## Arabidopsis thaliana AT2S1, 2S seed storage protein 1

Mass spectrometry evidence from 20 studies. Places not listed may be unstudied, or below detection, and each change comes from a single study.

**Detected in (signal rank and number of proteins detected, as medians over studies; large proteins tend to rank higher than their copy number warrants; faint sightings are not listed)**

- dry seed  #3 of 2800 (1 study)
- seed  #23 of 1400 (3 studies, 6 to 62)
- seedling  #660 of 4400 (6 studies, 38 to 2800)
- leaf  #1600 of 3700 (1 study)
- whole plant  #4300 of 6300 (3 studies, 1800 to 5500)

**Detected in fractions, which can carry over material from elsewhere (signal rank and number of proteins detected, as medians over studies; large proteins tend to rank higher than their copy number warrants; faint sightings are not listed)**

- seed, polysomes  #33 of 5300 (1 study)
- germinating seed, heat-stable proteome  #12 of 490 (1 study)
- seed, heat-stable proteome  #15 of 250 (1 study)
- seed, monosomes  #220 of 6300 (1 study)
- seedling, heat-stable proteome  #140 of 650 (1 study)

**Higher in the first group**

- 150 mM NaCl for 2 days vs untreated, in Col-0 — seedlings of Arabidopsis thaliana Col-0 — 4.3× (n=3)
- lon1-1 mutant vs wild type Col-0 — 8-day-old dark-grown seedlings of Arabidopsis thaliana — 3.4× (n=3)

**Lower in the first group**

- 48 h vs 26 h after imbibition — seeds of Arabidopsis thaliana Col-0 — 4× (n=3)
- 24 h white light vs 0 h (etiolated) — whole seedlings of Arabidopsis thaliana Col-0 grown 3 days in the dark — 4× (n=3)
- 72 h white light vs 0 h (etiolated) — whole seedlings of Arabidopsis thaliana Col-0 grown 3 days in the dark — 9× (n=3)
- 96 h white light vs 0 h (etiolated) — whole seedlings of Arabidopsis thaliana Col-0 grown 3 days in the dark — 3.5× (n=3)
- heterozygous uS10c deletion vs wild type — 3-day-old Arabidopsis thaliana seedlings — 3.7× (n=3)
- nitrogen starvation vs control with nitrogen, in atg7 knockout — Arabidopsis thaliana plants — 3.4× (n=4)

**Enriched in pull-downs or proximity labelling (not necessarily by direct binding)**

- 3HA-FBW2 pull-down vs Col-0 control — anti-HA immunoprecipitates from Arabidopsis thaliana seedlings — quantified only in FBW2 bait (n=4)
- GFP-AGO1 pull-down vs Col-0 (no GFP) control pull-down, both after 1 h at 37°C — anti-GFP pull-downs from Arabidopsis thaliana seedlings — 9.2× (n=4)
- ACINUS-TurboID vs TurboID-YFP control — streptavidin pull-downs from 10-day-old Arabidopsis thaliana seedlings — quantified only in ACINUS-TurboID (n=3)